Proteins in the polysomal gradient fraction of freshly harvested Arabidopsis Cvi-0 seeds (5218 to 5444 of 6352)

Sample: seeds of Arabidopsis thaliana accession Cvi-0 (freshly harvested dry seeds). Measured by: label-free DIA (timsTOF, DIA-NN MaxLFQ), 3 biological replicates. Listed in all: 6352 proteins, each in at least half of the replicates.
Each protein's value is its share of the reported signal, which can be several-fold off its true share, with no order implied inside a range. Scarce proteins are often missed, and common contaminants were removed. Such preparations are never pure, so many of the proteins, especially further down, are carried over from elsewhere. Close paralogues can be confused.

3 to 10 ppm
- AAP19-1 (AP-1 complex subunit sigma-1) [Q8LEZ8]: usual location: Golgi and cytoplasmic vesicle
- ACP1 (Acyl carrier protein 1, chloroplastic) [P11829]: usual location: plastid and chloroplast
- ACP4 (Acyl carrier protein 4, chloroplastic) [Q9SW21]: usual location: plastid and chloroplast
- AERO1 (Endoplasmic reticulum oxidoreductin-1) [Q9C7S7]: usual location: endoplasmic reticulum
- AHL19 (AT-hook motif nuclear-localized protein 19) [Q9SR17]: usual location: nucleus
- ALDH2B7 (Aldehyde dehydrogenase family 2 member B7, mitochondrial) [Q8S528]: usual location: mitochondrion
- ALG12 (Dol-P-Man:Man(7)GlcNAc(2)-PP-Dol alpha-1,6-mannosyltransferase) [A8MR93]: usual location: endoplasmic reticulum
- APC7 (Anaphase-promoting complex subunit 7) [Q8VY89]: usual location: nucleus
- APY1 (Apyrase 1) [Q9SQG2]: usual location: Golgi and membrane
- ARGAH2 (Arginase 2, chloroplastic/mitochondrial) [Q9ZPF5]: usual location: mitochondrion and plastid
- ASA1 (Anthranilate synthase alpha subunit 1, chloroplastic) [P32068]: usual location: plastid and chloroplast
- At1g01180 (S-adenosyl-L-methionine-dependent methyltransferases superfamily protein) [F4HS78]
- At1g04040 (At1g04040/F21M11_2) [Q9ZWC4]
- At1g06690 (Uncharacterized oxidoreductase At1g06690, chloroplastic) [Q94A68]: usual location: plastid and chloroplast
- At1g11480 (At1g11480/T23J18_15) [Q94C21]
- At1g11880 (GPI mannosyltransferase 2) [Q6NKT6]
- At1g12850 (At1g12850/F13K23_8) [Q94BZ6]
- At1g14910 (Putative clathrin assembly protein At1g14910) [P94017]: usual location: membrane and clathrin-coated pit
- At1g19525 (Pentatricopeptide repeat-containing protein At1g19525) [Q940Z1]
- At1g21780 (BTB/POZ domain-containing protein At1g21780) [Q9XHZ8]
- At1g22800 (Putative methyltransferase At1g22800, mitochondrial) [O80543]: usual location: mitochondrion
- At1g27750 (Nucleic acid binding protein) [Q8RWY8]
- At1g42480 (TLR4 regulator/MIR-interacting MSAP protein) [Q680L3]
- At1g65560 (Zinc-binding dehydrogenase family protein) [F4IBH8]
- At1g66070 (Eukaryotic translation initiation factor 3 subunit J) [Q9C8D8]
- At1g67690 (Probable thimet oligopeptidase) [F4HTQ1]: usual location: cytoplasm
- At1g73200 (Testis-expressed sequence 2-like protein (DUF2404)) [Q9CAT4]
- At1g79630 (Probable protein phosphatase 2C 18) [Q8RXZ4]
- At1g80270 (Pentatricopeptide repeat-containing protein At1g80270, mitochondrial) [Q9C977]: usual location: mitochondrion
- At2g13290 (Beta-1,4-N-acetylglucosaminyltransferase family protein) [Q9SKF0]
- At2g16710 (Iron-sulfur assembly protein IscA-like 1, mitochondrial) [Q8LBM4]: usual location: mitochondrion
- At2g16940 (Splicing factor, CC1-like protein) [F4ILE1]
- At2g21440 (Expressed protein) [Q9SJT4]
- At2g21860 (At2g21860/F7D8.18) [Q9SJ13]
- At2g24330 (Uncharacterized protein At2g24330) [Q9ZQ34]
- At2g32000 (DNA topoisomerase 3-beta) [F4ISQ7]
- At2g32580 (Expressed protein) [O80895]
- At2g33845 (Expressed protein) [Q8RYC3]
- At2g40280 (Probable methyltransferase PMT23) [Q9SIZ3]: usual location: Golgi
- At2g42230 (TBCC domain-containing protein 1) [Q66GP5]
- At2g42950 (At2g42950) [Q8GY73]
- At2g47010 (At2g47010/F14M4.16) [Q944A3]
- At3g02650 (Small ribosomal subunit protein mS80 (rPPR6)) [P0C896]: usual location: mitochondrion
- At3g03790 (Ankyrin repeat family protein / regulator of chromosome condensation (RCC1) family protein) [F4J2C4]
- At3g04190 (Germin-like protein subfamily 1 member 5) [Q9M8X5]: usual location: secreted and extracellular space
- At3g12590 (ARM repeat superfamily protein) [F4J9U2]
- At3g13990 (AT3g13990/MDC16_11) [Q8L7T4]
- At3g15348 (Transmembrane protein) [Q9LJR0]
- At3g16230 (Eukaryotic LigT) [F4J1H2]
- At3g18230 (At3g18230) [Q9LJQ7]
- At3g19120 (AT3g19120/MVI11_3) [Q9LJL8]
- At3g20240 (Probable mitochondrial adenine nucleotide transporter BTL1) [Q9LJX5]: usual location: mitochondrion
- At3g27330 (Zinc finger (C3HC4-type RING finger) family protein) [F4IWG7]
- At3g44820 (BTB/POZ domain-containing protein At3g44820) [Q9FYC8]
- At3g47160 (RING/U-box superfamily protein) [F4JAD0]
- At3g47190 (2-oxoglutarate (2OG) and Fe(II)-dependent oxygenase superfamily protein) [F4JAD4]
- At3g50370 (Uncharacterized protein) [A0A1I9LPZ1]
- At3g53390 (Transducin/WD40 repeat-like superfamily protein) [F4JAE0]
- At4g06599 (Ubiquitin-like domain-containing CTD phosphatase) [Q8W3M6]: usual location: nucleus
- At4g09580 (Uncharacterized membrane protein At4g09580) [Q8L586]: usual location: membrane
- At4g10140 (Transmembrane protein) [Q9SN29]
- At4g14385 (Histone acetyltransferase subunit NuA4-domain protein) [Q93VF4]
- At4g21660 (Proline-rich spliceosome-associated (PSP) family protein) [A0A1P8B4Y6]
- At4g28015 (At4g28020) [Q6NMB4]
- At4g28450 (DDB1- and CUL4-associated factor 13) [Q93VK1]
- At4g33500 (Probable protein phosphatase 2C 62) [Q93V88]
- At4g39840 (Cell wall integrity/stress response component-like protein) [Q9SMR9]
- At4g39860 (Hematological/neurological-like protein) [Q9SMR7]
- At5g01710 (Methyltransferase) [Q9M005]
- At5g03700 (PAN domain-containing protein At5g03700) [Q9LZR8]: usual location: membrane
- At5g08460 (GDSL esterase/lipase At5g08460) [Q9FNP2]: usual location: secreted
- At5g10800/RRC1 (Protein RRC1-like) [F4KIA8]
- At5g11010 (Polynucleotide 5'-hydroxyl-kinase NOL9) [Q8VYP6]: usual location: nucleus and nucleolus
- At5g16400 (Thioredoxin F2, chloroplastic) [Q9XFH9]: usual location: plastid and chloroplast
- At5g16870 (peptidyl-tRNA hydrolase) [Q1H5E3]
- At5g16890 (Exostosin family protein) [Q9LFL2]
- At5g18460 (At5g18460) [Q8LFH3]
- At5g24165 (At5g24165) [Q8LDQ8]
- At5g24840 (tRNA (guanine-N(7)-)-methyltransferase) [Q8GXB7]: usual location: nucleus
- At5g26734 (AT5G26740 protein) [Q949Z2]
- At5g27450 (Mevalonate kinase) [P46086]: usual location: cytoplasm
- At5g38890 (At5g38890) [A2RVT9]
- At5g41760 (CMP-sialic acid transporter 1) [Q8LGE9]: usual location: Golgi
- At5g46580 (Pentatricopeptide repeat-containing protein At5g46580, chloroplastic) [Q9LS25]: usual location: plastid and chloroplast
- At5g48380 (Probably inactive leucine-rich repeat receptor-like protein kinase At5g48380) [Q9ASS4]: usual location: cell membrane
- At5g56140 (KH domain-containing protein At5g56140) [Q9FKT4]: usual location: nucleus
- At5g59500 (Protein C-terminal S-isoprenylcysteine carboxyl O-methyltransferase) [Q9LTI0]
- At5g66330 (Leucine-rich repeat (LRR) family protein) [Q9FH56]
- ATJ6 (Chaperone protein dnaJ 6) [Q9FL54]: usual location: nucleus
- AVT1A (Amino acid transporter AVT1A) [O80668]: usual location: membrane
- AVT3C (Amino acid transporter AVT3C) [Q9SVG0]: usual location: vacuole
- BAG6 (BAG family molecular chaperone regulator 6) [O82345]
- BAM2 (Beta-amylase 2, chloroplastic) [O65258]: usual location: plastid and chloroplast
- BPL6 (RNA-binding (RRM/RBD/RNP motifs) family protein) [Q9MAD0]
- BPM2 (BTB/POZ and MATH domain-containing protein 2) [Q9M8J9]: usual location: nucleus
- BPM5 (BTB/POZ and MATH domain-containing protein 5) [Q1EBV6]: usual location: nucleus and cytoplasm
- BSK3 (Serine/threonine-protein kinase BSK3) [Q8W4L3]: usual location: cell membrane
- BSK6 (Serine/threonine-protein kinase BSK6) [Q9M324]: usual location: cell membrane
- CALS1/CALS2 (Callose synthase 1) [Q9AUE0]: usual location: cell membrane
- CAMTA4 (Calmodulin-binding transcription activator 4) [Q9FYG2]: usual location: nucleus
- CCaP2 (Cytosolic calcium-binding protein 2) [O65370]: usual location: cytoplasm and cytosol
- CLPB4 (Chaperone protein ClpB4, mitochondrial) [Q8VYJ7]: usual location: mitochondrion
- COP1 (E3 ubiquitin-protein ligase COP1) [P43254]: usual location: nucleus and cytoplasm
- CPN60A2 (Chaperonin 60 subunit alpha 2, chloroplastic) [Q56XV8]: usual location: plastid and chloroplast
- CSN6A (COP9 signalosome complex subunit 6a) [Q8W206]: usual location: cytoplasm and nucleus
- CYP65 (Peptidyl-prolyl cis-trans isomerase CYP65) [Q9FJX0]: usual location: nucleus
- CYP81D8 (Cytochrome P450, family 81, subfamily D, polypeptide 8) [Q9SZT7]
- CYP81F1 (Cytochrome P450 81F1) [O65790]: usual location: membrane
- D6PKL2 (Serine/threonine-protein kinase D6PKL2) [Q39183]: usual location: cell membrane
- DAP2 (aspartyl aminopeptidase) [Q9LZ26]
- DAPB2 (4-hydroxy-tetrahydrodipicolinate reductase 2, chloroplastic) [Q8LB01]: usual location: plastid and chloroplast
- DCI1 (Delta(3,5)-Delta(2,4)-dienoyl-CoA isomerase, peroxisomal) [Q9FHR8]: usual location: peroxisome
- DVR (Divinyl chlorophyllide a 8-vinyl-reductase, chloroplastic) [Q1H537]: usual location: plastid and chloroplast
- ECT5 (YTH domain-containing family protein) [Q0WR25]
- EDD1 (Glycine--tRNA ligase, chloroplastic/mitochondrial 2) [Q8L785]: usual location: plastid and chloroplast
- EHD1 (EH domain-containing protein 1) [Q94CF0]: usual location: endosome membrane and cell membrane
- ELP5 (Elongator complex protein 5) [F4IQJ2]: usual location: nucleus and cytoplasm
- F15N18_190 (At5g11600) [Q9LYD2]
- F16L2_40 (DNA-binding protein-like) [Q9LZU7]
- F26K24.10 (F26K24.10 protein) [Q9SF17]
- FAB1A (1-phosphatidylinositol-3-phosphate 5-kinase FAB1A) [Q0WUR5]: usual location: endosome membrane
- FAD6 (Omega-6 fatty acid desaturase, chloroplastic) [P46312]: usual location: plastid and chloroplast
- FBL15 (F-box/LRR-repeat protein 15) [Q9SMY8]
- FDH (3-ketoacyl-CoA synthase 10) [Q570B4]: usual location: endoplasmic reticulum
- FHA2 (FHA domain-containing protein FHA2) [Q9SFV2]: usual location: nucleus
- FHY1 (Flavin mononucleotide hydrolase 1, chloroplatic) [Q84VZ1]: usual location: plastid and chloroplast
- FKBP20-1 (Peptidyl-prolyl cis-trans isomerase FKBP20-1) [Q9M2S7]
- FOX1/FOX3 (Berberine bridge enzyme-like 3) [Q9FZC4]: usual location: endoplasmic reticulum and cell membrane
- FYPP1 (Phytochrome-associated serine/threonine-protein phosphatase 1) [Q9SX52]: usual location: cytoplasm
- GCP4 (Gamma-tubulin complex component 4) [Q9M350]: usual location: cytoplasm and cytoskeleton
- GG3 (Guanine nucleotide-binding protein subunit gamma 3) [Q6AWT8]
- GGT1 (Glutathione hydrolase 1) [Q8VYW6]: usual location: secreted and extracellular space
- GLCAK1 (Glucuronokinase 1) [Q93ZC9]
- GSTF5 (Glutathione S-transferase F5) [Q9SRY6]: usual location: cytoplasm and cytosol
- GSTU27 (Glutathione S-transferase U27) [Q9LZG7]: usual location: cytoplasm and cytosol
- HAC1 (Histone acetyltransferase HAC1) [Q9C5X9]: usual location: nucleus
- HBP5 (SOUL heme-binding family protein) [F4K452]
- HCF173 (Protein HIGH CHLOROPHYLL FLUORESCENCE PHENOTYPE 173, chloroplastic) [Q8W4D6]: usual location: plastid and chloroplast
- HEXO2 (Beta-hexosaminidase 2) [Q9SYK0]: usual location: cell membrane
- HVA22I (HVA22-like protein i) [Q8LE10]
- ING2 (PHD finger protein ING2) [B3H615]: usual location: nucleus
- INT2 (Probable inositol transporter 2) [Q9C757]: usual location: cell membrane
- IRX9H (Probable beta-1,4-xylosyltransferase IRX9H) [Q9SXC4]: usual location: Golgi
- IWS1 (Protein IWS1 homolog 1) [F4ICK8]: usual location: nucleus
- LRR1 (Leucine-rich repeat protein 1) [Q9FPJ5]
- LTO1 (Thiol-disulfide oxidoreductase LTO1) [Q8L540]: usual location: plastid and chloroplast
- LTPG11 (Non-specific lipid transfer protein GPI-anchored 11) [Q9ZQI8]: usual location: cell membrane and secreted
- LUH (Transcriptional corepressor LEUNIG_HOMOLOG) [O48847]: usual location: nucleus
- MAGL1 (Alpha/beta-Hydrolases superfamily protein) [O04083]
- MCM4 (DNA replication licensing factor MCM4) [Q0WVF5]: usual location: nucleus
- MGL (Methionine gamma-lyase) [Q9SGU9]: usual location: cytoplasm
- MOS1 (Protein MODIFIER OF SNC1 1) [Q9SB63]
- MQM1.5 (At5g23680) [Q9LSZ8]
- MRB17.3 (Uncharacterized protein At5g54530) [Q8GYV1]
- MSL2 (Mechanosensitive ion channel protein 2, chloroplastic) [Q56X46]: usual location: plastid and chloroplast
- MTERF14 (F8K4.20 protein) [O80705]
- MTERF24 (F19K23.4 protein) [O04576]
- MUD12.5 (At5g40080) [Q9LUJ9]
- MURE (UDP-N-acetylmuramoyl-L-alanyl-D-glutamate--2,6-diaminopimelate ligase MurE homolog, chloroplastic) [F4I3P9]: usual location: plastid and chloroplast
- MZB10.1 (Mitochondrial inner membrane protease subunit 2) [Q9S724]
- NEDD1 (Protein NEDD1) [B3H5K9]: usual location: nucleus and chromosome
- NPF4.1 (Protein NRT1/ PTR FAMILY 4.1) [Q9LSF0]: usual location: membrane
- NPSN11 (Novel plant SNARE 11) [Q944A9]: usual location: membrane
- NRPD2 (DNA-directed RNA polymerases IV and V subunit 2) [Q9LK40]: usual location: nucleus
- NRPD7 (DNA-directed RNA polymerase IV subunit 7) [Q8LE42]: usual location: nucleus
- NRPE7 (DNA-directed RNA polymerase V subunit 7) [A6QRA1]: usual location: nucleus
- NSUN5 (25S rRNA (cytosine-C(5))-methyltransferase NSUN5) [Q8GYE8]
- NTMC2T51 (At1g50260) [Q8L626]
- NTP6 (PAP/OAS1 substrate-binding domain superfamily) [F4J4G2]
- NTR1 (Thioredoxin reductase 1, mitochondrial) [Q39243]: usual location: cytoplasm and mitochondrion
- NUGWD1 (At5g11240) [B5X503]
- NUP214 (Nuclear pore complex protein NUP214) [F4I1T7]: usual location: nucleus and nuclear pore complex
- OBE2 (Protein OBERON 2) [Q9LUB7]: usual location: nucleus
- OEP21B (Outer envelope pore protein 21B, chloroplastic) [Q9FPG2]: usual location: plastid and etioplast membrane
- OHP2 (Light-harvesting complex-like protein OHP2, chloroplastic) [Q9FEC1]: usual location: plastid and chloroplast
- OPT5 (Oligopeptide transporter 5) [Q9SUA4]: usual location: membrane
- OPT7 (Oligopeptide transporter 7) [O82485]: usual location: membrane
- PDPK1 (3-phosphoinositide-dependent protein kinase 1) [Q9XF67]: usual location: cytoplasm and membrane
- PEL1 (Protein PELOTA 1) [Q9ZT87]: usual location: cytoplasm and nucleus
- PER18 (Peroxidase 18) [Q9SK52]: usual location: secreted
- PER42 (Peroxidase 42) [Q9SB81]: usual location: secreted
- PGPP1 (Phosphatidylglycerophosphate phosphatase 1, chloroplastic/mitochondrial) [Q9LXR9]: usual location: plastid and chloroplast
- PKP3 (Plastidial pyruvate kinase 3, chloroplastic) [Q93Z53]: usual location: plastid and chloroplast
- PP2B1 (F-box protein PP2-B1) [Q6NPT8]: usual location: nucleus
- PPA2 (Soluble inorganic pyrophosphatase 2) [P21216]: usual location: cytoplasm
- PRP18A (Pre-mRNA-splicing factor 18) [Q9SA55]
- PUMY (Pseudouridine-5'-phosphate glycosidase) [Q84K35]: usual location: peroxisome
- RBOHD (Respiratory burst oxidase homolog protein D) [Q9FIJ0]: usual location: membrane
- RH35 (DEAD-box ATP-dependent RNA helicase 35) [Q9LU46]
- RH57 (DEAD-box ATP-dependent RNA helicase 57) [Q84TG1]
- RING1A (Putative E3 ubiquitin-protein ligase RING1a) [Q9FKW0]: usual location: nucleus
- RKP (E3 ubiquitin-protein ligase RKP) [Q9SIZ8]: usual location: membrane
- ROQH (NAD(P)-binding Rossmann-fold superfamily protein) [F4JSP1]
- ROS3 (Protein REPRESSOR OF SILENCING 3) [Q9FGT1]: usual location: nucleus and nucleolus
- RPN13 (26S proteasome regulatory subunit RPN13) [O48726]: usual location: cytoplasm and nucleus
- RRP41 (Exosome complex component RRP41 homolog) [Q9SP08]: usual location: cytoplasm and nucleus
- SAC5 (Phosphoinositide phosphatase SAC5) [Q8RW97]: usual location: vacuole
- SBT1.2 (Subtilisin-like protease SBT1.2) [O64495]: usual location: secreted and extracellular space
- SDP1 (Triacylglycerol lipase SDP1) [Q9LZA6]: usual location: lipid droplet and membrane
- SGPP (Haloacid dehalogenase-like hydrolase domain-containing protein Sgpp) [Q9ZVJ5]
- SH3P2 (SH3 domain-containing protein 2) [Q8VWF1]: usual location: cytoplasm and cytoplasmic vesicle
- SKS11 (L-ascorbate oxidase pectinesterase-like protein pollen-specific protein-like) [Q9LJF2]
- SOT11 (Cytosolic sulfotransferase 11) [Q8RV79]: usual location: cytoplasm
- SS2 (Starch synthase 2, chloroplastic/amyloplastic) [Q9MAC8]: usual location: plastid and chloroplast
- SYP41 (Tlg2p-like protein a) [O65359]: usual location: Golgi
- T32M21_200 (AT5g04600/T32M21_200) [Q9LZ65]
- TFB1-1 (General transcription and DNA repair factor IIH subunit TFB1-1) [Q3ECP0]: usual location: nucleus
- TFCE (Tubulin-folding cofactor E) [Q8GRL7]: usual location: cytoplasm
- TFIIS (Transcription elongation factor TFIIS) [Q9ZVH8]: usual location: nucleus
- THE1 (Receptor-like protein kinase THESEUS 1) [Q9LK35]: usual location: cell membrane
- TOL6 (TOM1-like protein 6) [O80910]: usual location: endosome and multivesicular body
- TPS9 (Probable alpha,alpha-trehalose-phosphate synthase [UDP-forming] 9) [Q9LRA7]
- TRM9 (tRNA (carboxymethyluridine(34)-5-O)-methyltransferase) [Q94A09]
- UBC27 (Ubiquitin-conjugating enzyme E2 27) [Q9FI61]
- UDP-GALT1/GONST5 (UDP-galactose transporter 1) [Q9C521]: usual location: membrane
- UGT71B7 (UDP-glycosyltransferase 71B7) [Q9LSY5]
- UGT72E1 (UDP-glycosyltransferase 72E1) [Q94A84]: usual location: nucleus
- UGT76C1 (UDP-glycosyltransferase 76C1) [Q9FI99]
- UKL5 (Uridine kinase-like protein 5) [Q9LTY6]
- UPF3 (Regulator of nonsense transcripts UPF3) [Q9FVW4]: usual location: nucleus and nucleolus
- VPS20.1 (Vacuolar protein sorting-associated protein 20 homolog 1) [Q8GXN6]: usual location: endosome
- XBCP3 (At1g09850) [Q0WVJ5]
- XERO2 (Dehydrin Xero 2) [P42758]
- XLT2 (Xyloglucan galactosyltransferase XLT2) [F4K6F1]: usual location: Golgi
- XRN2 (5'-3' exoribonuclease 2) [Q9FQ02]: usual location: nucleus
- ZCW7 (ZCW7) [Q9SLT8]
- ZHD5 (Zinc-finger homeodomain protein 5) [Q9FRL5]: usual location: nucleus